PIP2, Peroxisome proliferation transcriptional regulator in Saccharomyces cerevisiae [P52960]

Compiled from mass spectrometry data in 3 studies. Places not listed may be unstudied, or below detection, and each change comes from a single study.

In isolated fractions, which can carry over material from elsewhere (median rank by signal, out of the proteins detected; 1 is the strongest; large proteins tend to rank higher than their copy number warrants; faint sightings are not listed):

cultured cells, crude membranes — #1000 of 3500 (1 study)

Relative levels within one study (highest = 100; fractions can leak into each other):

fractions of cultured cells: crude membranes 100, ER membranes, Rtn1 immunoisolation 80, whole 77, carbonate-washed membranes 47

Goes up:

Saccharomyces cerevisiae chemostat cultures at dilution rate 0.2 per hour | nitrogen limitation (C/N 30) vs carbon limitation | 1.6× (n=2)
Saccharomyces cerevisiae chemostat cultures at dilution rate 0.2 per hour | nitrogen limitation (C/N 50) vs carbon limitation | 1.8× (n=2)
Saccharomyces cerevisiae chemostat cultures at dilution rate 0.2 per hour | nitrogen limitation (C/N 115) vs carbon limitation | 1.7× (n=2)
whole-cell homogenate of Saccharomyces cerevisiae (strain SSY122) cells grown in SCD medium | 8 mM DTT (2 h) vs untreated | quantified only in DTT (n=3)